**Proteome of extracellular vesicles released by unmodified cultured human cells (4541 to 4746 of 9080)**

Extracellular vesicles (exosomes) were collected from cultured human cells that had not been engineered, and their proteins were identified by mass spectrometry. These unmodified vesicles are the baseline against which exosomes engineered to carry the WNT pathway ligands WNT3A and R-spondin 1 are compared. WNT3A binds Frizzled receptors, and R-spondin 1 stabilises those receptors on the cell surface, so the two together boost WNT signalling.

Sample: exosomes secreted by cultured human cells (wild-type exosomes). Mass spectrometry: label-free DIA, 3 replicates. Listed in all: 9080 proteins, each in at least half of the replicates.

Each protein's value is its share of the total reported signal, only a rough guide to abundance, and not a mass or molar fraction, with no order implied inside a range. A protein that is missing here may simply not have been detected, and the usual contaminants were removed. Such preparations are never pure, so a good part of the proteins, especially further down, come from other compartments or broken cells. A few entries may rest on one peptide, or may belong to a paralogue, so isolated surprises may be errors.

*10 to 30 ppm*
Long-chain-fatty-acid--CoA ligase 1 (ACSL1): annotated in: mitochondrion and peroxisome; Actin-related protein 8 (ACTR8): annotated in: nucleus and chromosome; Adenylate cyclase type 9 (ADCY9): annotated in: cell membrane; N-acetylglucosamine-6-phosphate deacetylase (AMDHD2); Protein angel homolog 2 (ANGEL2); Ankyrin-1 (ANK1): annotated in: cytoplasm and cytoskeleton; Ankyrin repeat and IBR domain-containing protein 1 (ANKIB1); Ankyrin repeat domain-containing protein 13A (ANKRD13A): annotated in: cell membrane and late endosome; Serine/threonine-protein phosphatase 6 regulatory ankyrin repeat subunit B (ANKRD44); AP-1 complex subunit sigma-2 (AP1S2): annotated in: Golgi and cytoplasmic vesicle membrane; Methylthioribulose-1-phosphate dehydratase (APIP): annotated in: cytoplasm.
Cotranscriptional regulator ARB2A (ARB2A): annotated in: nucleus and cytoplasm; Rho GTPase-activating protein 25 (ARHGAP25); Rho GTPase-activating protein 27 (ARHGAP27): annotated in: cytoplasm and membrane; Rho guanine nucleotide exchange factor 16 (ARHGEF16): annotated in: cytoplasm; Activating signal cointegrator 1 complex subunit 1 (ASCC1): annotated in: nucleus; Atlastin-2 (ATL2): annotated in: endoplasmic reticulum; V-type proton ATPase subunit F (ATP6V1F): annotated in: cytoplasmic vesicle and secretory vesicle; Ataxin-2 (ATXN2): annotated in: cytoplasm; N-acetyllactosaminide beta-1,3-N-acetylglucosaminyltransferase 4 (B3GNT4): annotated in: Golgi; Ubiquitin carboxyl-terminal hydrolase BAP1 (BAP1): annotated in: cytoplasm and nucleus; RNA 5'-monophosphate methyltransferase (BCDIN3D): annotated in: cytoplasm.
Biglycan (BGN): annotated in: secreted and extracellular space; Calmodulin-regulated spectrin-associated protein 3 (CAMSAP3): annotated in: cytoplasm and cytoskeleton; Caspase-10 (CASP10); Chromobox protein homolog 1 (CBX1): annotated in: nucleus; Ubiquitin-conjugating enzyme E2 R1 (CDC34): annotated in: cytoplasm and nucleus; Putative lipid scramblase CLPTM1 (CLPTM1): annotated in: membrane; Cordon-bleu protein-like 1 (COBLL1); Collagen alpha-1(XIII) chain (COL13A1): annotated in: cell membrane and postsynaptic cell membrane; COMM domain-containing protein 6 (COMMD6): annotated in: nucleus and cytoplasm; CTD nuclear envelope phosphatase 1 (CTDNEP1): annotated in: endoplasmic reticulum and nucleus; Cortactin-binding protein 2 (CTTNBP2): annotated in: cytoplasm and cell cortex.
Cytochrome c1, heme protein, mitochondrial (CYC1): annotated in: mitochondrion; DDB1- and CUL4-associated factor 4 (DCAF4); ATP-dependent RNA helicase DDX54 (DDX54): annotated in: nucleus and nucleolus; GTP-binding protein Di-Ras1 (DIRAS1): annotated in: cell membrane; Deoxynucleotidyltransferase terminal-interacting protein 1 (DNTTIP1): annotated in: nucleus; Protein downstream neighbor of Son (DONSON): annotated in: nucleus; Protein DOP1A (DOP1A): annotated in: Golgi; Protein DPCD (DPCD); Segment polarity protein dishevelled homolog DVL-1 (DVL1): annotated in: cell membrane and cytoplasm; Decapping and exoribonuclease protein (DXO): annotated in: nucleus; Cytoplasmic dynein 2 intermediate chain 1 (DYNC2I1): annotated in: cell projection and cilium.
Eukaryotic translation initiation factor 4B (EIF4B); Embigin (EMB): annotated in: cell membrane and synapse; Epidermal growth factor receptor kinase substrate 8 (EPS8): annotated in: cytoplasm and cell cortex; Separin (ESPL1): annotated in: cytoplasm and nucleus; Splicing factor ESS-2 homolog (ESS2): annotated in: nucleus; Protein FAM117A (FAM117A); Protein FAM234A (FAM234A): annotated in: membrane; Protein FAM83D (FAM83D): annotated in: cytoplasm and cytoskeleton; Protein FAM89A (FAM89A); Fibrosin-1-like protein (FBRSL1); F-box/LRR-repeat protein 12 (FBXL12).
F-box only protein 38 (FBXO38): annotated in: cytoplasm and cytosol; Fibroblast growth factor receptor substrate 2 (FRS2): annotated in: endomembrane system; Gamma-glutamylcyclotransferase (GGCT); DNA replication complex GINS protein PSF2 (GINS2): annotated in: nucleus and chromosome; Gap junction alpha-1 protein (GJA1): annotated in: cell membrane and cell junction; Guanine nucleotide-binding protein G(I)/G(S)/G(O) subunit gamma-10 (GNG10): annotated in: cell membrane; Guanine nucleotide-binding protein G(I)/G(S)/G(O) subunit gamma-12 (GNG12): annotated in: cell membrane; Golgi pH regulator A (GPR89A/GPR89B): annotated in: Golgi; GREB1-like protein (GREB1L): annotated in: membrane; Growth hormone-regulated TBC protein 1 (GRTP1); Eukaryotic peptide chain release factor GTP-binding subunit ERF3B (GSPT2): annotated in: cytoplasm.
General transcription factor IIH subunit 2 (GTF2H2/GTF2H2C): annotated in: nucleus; Very-long-chain (3R)-3-hydroxyacyl-CoA dehydratase 3 (HACD3): annotated in: endoplasmic reticulum; Hyaluronan and proteoglycan link protein 2 (HAPLN2): annotated in: secreted and extracellular space; Hepatoma-derived growth factor (HDGF): annotated in: nucleus and cytoplasm; 3'-5' exoribonuclease HELZ2 (HELZ2): annotated in: cytoplasm; Porphobilinogen deaminase (HMBS): annotated in: cytoplasm and cytosol; Heme oxygenase 2 (HMOX2): annotated in: microsome membrane and endoplasmic reticulum; Hydroxysteroid dehydrogenase-like protein 2 (HSDL2): annotated in: peroxisome and mitochondrion; Interferon-induced transmembrane protein 2 (IFITM2): annotated in: cell membrane and lysosome; Intraflagellar transport protein 70A (IFT70A): annotated in: cell projection and cilium; Probable E3 ubiquitin-protein ligase IRF2BPL (IRF2BPL): annotated in: nucleus.
Integral membrane protein 2A (ITM2A): annotated in: membrane; Kinesin-like protein KIF16B (KIF16B): annotated in: cytoplasm and cytoskeleton; Kinesin-like protein KIF1C (KIF1C): annotated in: cytoplasm and cytoskeleton; Kelch domain-containing protein 2 (KLHDC2): annotated in: nucleus; LIM and SH3 domain protein 1 (LASP1): annotated in: cytoplasm and cell cortex; Galectin-1 (LGALS1): annotated in: secreted and extracellular space; LIM domain kinase 1 (LIMK1): annotated in: cytoplasm and nucleus; Leucine-rich repeat and immunoglobulin-like domain-containing nogo receptor-interacting protein 1 (LINGO1): annotated in: cell membrane; LIM and cysteine-rich domains protein 1 (LMCD1): annotated in: cytoplasm and nucleus; Leucine-rich repeat and fibronectin type-III domain-containing protein 3 (LRFN3): annotated in: cell membrane and cell projection; Leucine-rich PPR motif-containing protein, mitochondrial (LRPPRC): annotated in: mitochondrion and nucleus.
Leucine-rich repeat-containing protein 24 (LRRC24): annotated in: membrane; Leucine-rich repeat-containing protein 49 (LRRC49): annotated in: cytoplasm and cytoskeleton; Leucine-rich repeat neuronal protein 2 (LRRN2): annotated in: membrane; Mannosyl-oligosaccharide 1,2-alpha-mannosidase IC (MAN1C1): annotated in: Golgi; Alpha-mannosidase 2 (MAN2A1): annotated in: Golgi; MAP7 domain-containing protein 3 (MAP7D3): annotated in: cytoplasm and cytoskeleton; N6-Methyl-AMP deaminase (MAPDA); Mitogen-activated protein kinase 6 (MAPK6): annotated in: cytoplasm and nucleus; Mitogen-activated protein kinase 7 (MAPK7): annotated in: cytoplasm and nucleus; Meiosis regulator and mRNA stability factor 1 (MARF1): annotated in: peroxisome; Methionine--tRNA ligase, mitochondrial (MARS2): annotated in: mitochondrion.
Muscleblind-like protein 2 (MBNL2): annotated in: nucleus and cytoplasm; Mediator of RNA polymerase II transcription subunit 9 (MED9): annotated in: nucleus; N(6)-adenosine-methyltransferase non-catalytic subunit METTL14 (METTL14): annotated in: nucleus; Mitochondrial genome maintenance exonuclease 1 (MGME1): annotated in: mitochondrion; Corrinoid adenosyltransferase MMAB (MMAB): annotated in: mitochondrion; Large ribosomal subunit protein mL55 (MRPL55): annotated in: mitochondrion; Small ribosomal subunit protein mS23 (MRPS23): annotated in: mitochondrion; Microtubule cross-linking factor 3 (MTCL3): annotated in: membrane; Myeloid-derived growth factor (MYDGF): annotated in: secreted and endoplasmic reticulum; NEDD4-binding protein 1 (N4BP1): annotated in: cytoplasm and cytosol; SOSS complex subunit B1 (NABP2): annotated in: nucleus.
Condensin-2 complex subunit H2 (NCAPH2): annotated in: nucleus and chromosome; Nck-associated protein 5-like (NCKAP5L): annotated in: cytoplasm and cytoskeleton; NADH dehydrogenase [ubiquinone] flavoprotein 1, mitochondrial (NDUFV1): annotated in: mitochondrion; Nuclear factor of activated T-cells, cytoplasmic 4 (NFATC4): annotated in: cytoplasm and nucleus; NF-kappa-B-repressing factor (NKRF): annotated in: nucleus and nucleolus; Neuromedin-U (NMU): annotated in: secreted; Nuclear receptor 2C2-associated protein (NR2C2AP): annotated in: nucleus; Histone-lysine N-methyltransferase, H3 lysine-36 specific (NSD1): annotated in: nucleus and chromosome; Protein FAN (NSMAF); Non-structural maintenance of chromosomes element 4 homolog A (NSMCE4A): annotated in: nucleus and chromosome; Cytosolic 5'-nucleotidase 3A (NT5C3A): annotated in: cytoplasm and endoplasmic reticulum.
Numb-like protein (NUMBL): annotated in: cytoplasm; Nucleoporin NUP35 (NUP35): annotated in: nucleus and nuclear pore complex; Oligosaccharyltransferase complex subunit OSTC (OSTC): annotated in: endoplasmic reticulum and membrane; Poly [ADP-ribose] polymerase 2 (PARP2): annotated in: nucleus and chromosome; Polycomb group RING finger protein 6 (PCGF6): annotated in: nucleus; Pyruvate dehydrogenase E1 component subunit alpha, somatic form, mitochondrial (PDHA1): annotated in: mitochondrion; Protein-glucosylgalactosylhydroxylysine glucosidase (PGGHG); Pleckstrin homology-like domain family B member 1 (PHLDB1); Phosphatidylinositol 4-phosphate 3-kinase C2 domain-containing subunit beta (PIK3C2B): annotated in: microsome and cell membrane; PITH domain-containing protein 1 (PITHD1): annotated in: cytoplasm; Presequence protease, mitochondrial (PITRM1): annotated in: mitochondrion.
E3 ubiquitin-protein ligase Praja-1 (PJA1); Phospholipase D1 (PLD1): annotated in: cytoplasm and perinuclear region; Pleckstrin homology domain-containing family O member 2 (PLEKHO2); Polyamine-modulated factor 1 (PMF1): annotated in: nucleus and chromosome; DNA polymerase epsilon subunit 2 (POLE2): annotated in: nucleus; DNA-directed RNA polymerases I, II, and III subunit RPABC3 (POLR2H): annotated in: nucleus and nucleolus; 5'-AMP-activated protein kinase catalytic subunit alpha-2 (PRKAA2): annotated in: cytoplasm and nucleus; Tyrosine-protein phosphatase non-receptor type 12 (PTPN12): annotated in: cytoplasm and cell junction; tRNA pseudouridine synthase Pus10 (PUS10): annotated in: nucleus and cytoplasm; Pseudouridylate synthase PUS7L (PUS7L); Glutaminyl-peptide cyclotransferase (QPCT): annotated in: secreted.
Pre-mRNA-splicing factor RBM22 (RBM22): annotated in: nucleus and cytoplasm; RNA-binding protein 28 (RBM28): annotated in: nucleus and nucleolus; Retinol-binding protein 1 (RBP1): annotated in: cytoplasm and lipid droplet; Reversion-inducing cysteine-rich protein with Kazal motifs (RECK): annotated in: cell membrane; Oligoribonuclease, mitochondrial (REXO2): annotated in: mitochondrion and cytoplasm; Man(5)GlcNAc(2)-PP-dolichol translocation protein RFT1 (RFT1): annotated in: endoplasmic reticulum; Regulator of G-protein signaling 17 (RGS17): annotated in: membrane and synapse; Rhomboid domain-containing protein 3 (RHBDD3): annotated in: membrane; Ribulose-phosphate 3-epimerase (RPE); Ribosomal protein S6 kinase beta-2 (RPS6KB2): annotated in: cytoplasm and nucleus; Ribosomal RNA processing protein 1 homolog A (RRP1): annotated in: nucleus and nucleolus.
Histone deacetylase complex subunit SAP130 (SAP130): annotated in: nucleus; Histone deacetylase complex subunit SAP30 (SAP30): annotated in: nucleus; Semaphorin-3C (SEMA3C): annotated in: secreted; Serine incorporator 1 (SERINC1): annotated in: endoplasmic reticulum; Serpin B9 (SERPINB9): annotated in: cytoplasm; Plasma protease C1 inhibitor (SERPING1): annotated in: secreted; Probable helicase senataxin (SETX): annotated in: nucleus and nucleoplasm; Serine/threonine-protein kinase Sgk3 (SGK3): annotated in: cytoplasmic vesicle and early endosome; Signal-induced proliferation-associated 1-like protein 2 (SIPA1L2); Spindle and kinetochore-associated protein 2 (SKA2): annotated in: cytoplasm and cytoskeleton; Solute carrier family 35 member C2 (SLC35C2): annotated in: Golgi and endoplasmic reticulum.
Sodium/hydrogen exchanger 8 (SLC9A8): annotated in: Golgi and endosome; Sarcolemmal membrane-associated protein (SLMAP): annotated in: cell membrane and sarcolemma; Stromal membrane-associated protein 1 (SMAP1): annotated in: cell membrane; SWI/SNF-related matrix-associated actin-dependent regulator of chromatin subfamily A-like protein 1 (SMARCAL1): annotated in: nucleus; Sphingomyelin phosphodiesterase (SMPD1): annotated in: lysosome and lipid droplet; U1 small nuclear ribonucleoprotein A (SNRPA): annotated in: nucleus; Sorting nexin-33 (SNX33): annotated in: cytoplasm and cytosol; SPARC (SPARC): annotated in: secreted and extracellular space; StAR-related lipid transfer protein 9 (STARD9): annotated in: cytoplasm and cytoskeleton; Signal transducer and activator of transcription 2 (STAT2): annotated in: cytoplasm and nucleus; Succinate--CoA ligase [GDP-forming] subunit beta, mitochondrial (SUCLG2): annotated in: mitochondrion.
Protein SYS1 homolog (SYS1): annotated in: Golgi; 3'-5' RNA nuclease TATDN2 (TATDN2): annotated in: nucleus; TBC1 domain family member 2A (TBC1D2): annotated in: cytoplasm and cytoplasmic vesicle; TBC domain-containing protein kinase-like protein (TBCK): annotated in: cytoplasm and cytoskeleton; THAP domain-containing protein 11 (THAP11): annotated in: nucleus and cytoplasm; Rho guanine nucleotide exchange factor TIAM1 (TIAM1): annotated in: cell junction and cell membrane; Mitochondrial import inner membrane translocase subunit TIM44 (TIMM44): annotated in: mitochondrion; Tight junction protein 1 (TJP1): annotated in: cell membrane and cell junction; Tight junction protein 2 (TJP2): annotated in: cell junction and adherens junction; Transmembrane 7 superfamily member 3 (TM7SF3): annotated in: cell membrane; Transmembrane 9 superfamily member 1 (TM9SF1): annotated in: lysosome and cytoplasmic vesicle.
Mechanosensitive cation channel TMEM63A (TMEM63A): annotated in: lysosome and early endosome membrane; Transmembrane protein 94 (TMEM94): annotated in: endoplasmic reticulum; Tonsoku-like protein (TONSL): annotated in: nucleus and chromosome; U5 small nuclear ribonucleoprotein TSSC4 (TSSC4): annotated in: nucleus and cytoplasm; Twinfilin-2 (TWF2): annotated in: cytoplasm and cytoskeleton; Ubiquitin-conjugating enzyme E2 D1 (UBE2D1/UBE2D4): annotated in: cytoplasm; Ubiquitin-like domain-containing CTD phosphatase 1 (UBLCP1): annotated in: nucleus; Protein unc-13 homolog B (UNC13B): annotated in: cytoplasm and membrane; Vesicle-associated membrane protein 2 (VAMP2): annotated in: cytoplasmic vesicle and secretory vesicle; Vascular endothelial growth factor B (VEGFB): annotated in: secreted; Vitamin K epoxide reductase complex subunit 1-like protein 1 (VKORC1L1): annotated in: endoplasmic reticulum.
Serine/threonine-protein kinase VRK2 (VRK2): annotated in: cytoplasm and endoplasmic reticulum; von Willebrand factor A domain-containing protein 1 (VWA1): annotated in: secreted and extracellular space; WD repeat domain phosphoinositide-interacting protein 1 (WIPI1): annotated in: Golgi and endosome; Sialate:O-sulfotransferase 1 (WSCD1): annotated in: Golgi; Palmitoyltransferase ZDHHC20 (ZDHHC20): annotated in: Golgi and cell membrane; Zinc finger MYM-type protein 1 (ZMYM1): annotated in: nucleus; Zinc finger protein 593 (ZNF593): annotated in: nucleus and nucleolus; Zinc finger HIT domain-containing protein 3 (ZNHIT3): annotated in: cytoplasm and nucleus.